PCCB (Uncharacterized protein), Gallus gallus

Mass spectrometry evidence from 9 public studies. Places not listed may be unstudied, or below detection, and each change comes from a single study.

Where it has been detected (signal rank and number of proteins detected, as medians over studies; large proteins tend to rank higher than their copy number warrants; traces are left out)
liver | #740 of 3300 (2 studies, 540 to 940)
chondrogenic micromass culture | #1400 of 5900 (1 study)
bursa of Fabricius (Gallus gallus with Reticuloendotheliosis virus) | #1500 of 5600 (1 study)
midbrain | #1700 of 5800 (1 study)
brain | #2100 of 6300 (1 study)
DT40 cells | #2200 of 5100 (2 studies, 2000 to 2400)

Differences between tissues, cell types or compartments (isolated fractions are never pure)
migrasomes (trypsin) vs cell body, in Gallus gallus embryo cells: 1.8x higher (n=2)